# Plasma lipid changes in women after four weeks of a high monounsaturated fat isocaloric diet

Women ate an isocaloric diet with about 42.5% of energy from monounsaturated fat for four weeks, and their fasting plasma was compared with baseline samples. Lipids were measured by reversed-phase LC-MS in positive-ion mode. Oleic acid (18:1) is the main monounsaturated fatty acid in foods such as olive oil.

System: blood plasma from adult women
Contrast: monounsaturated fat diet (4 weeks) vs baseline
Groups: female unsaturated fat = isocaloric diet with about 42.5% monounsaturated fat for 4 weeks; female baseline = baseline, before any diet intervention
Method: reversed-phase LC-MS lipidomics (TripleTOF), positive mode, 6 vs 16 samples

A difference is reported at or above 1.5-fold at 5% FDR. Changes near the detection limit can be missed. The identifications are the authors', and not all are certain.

Of 321 compounds tested, 3 were higher and none lower in “female unsaturated fat” than in “female baseline”.

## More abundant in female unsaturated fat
Metabolite,Fold,Same direction in
TG 54:3,1.9-fold,6/6
DG 36:2,1.9-fold,6/6
TG 54:2,1.6-fold,6/6

The lipids that rise, TG 54:3, TG 54:2 and DG 36:2, are compositions expected for glycerolipids built largely from oleate and other C18 chains, which fits a diet rich in oleic acid. The baseline group includes women from other diet arms, so the comparison is not strictly paired.